Mesocricetus auratus Aldh2 Aldehyde dehydrogenase mitochondrial

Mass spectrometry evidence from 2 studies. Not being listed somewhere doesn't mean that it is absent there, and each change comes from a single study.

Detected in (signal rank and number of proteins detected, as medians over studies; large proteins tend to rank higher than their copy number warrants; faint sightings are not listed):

* inferior colliculus  rank 46 of 5000 (1 study)
* BHK-21 cells  rank 64 of 7000 (1 study)

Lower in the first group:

* 4 °C cold exposure vs 37 °C, in hamster BHK-21 fibroblast cells: 1.6x (n=4)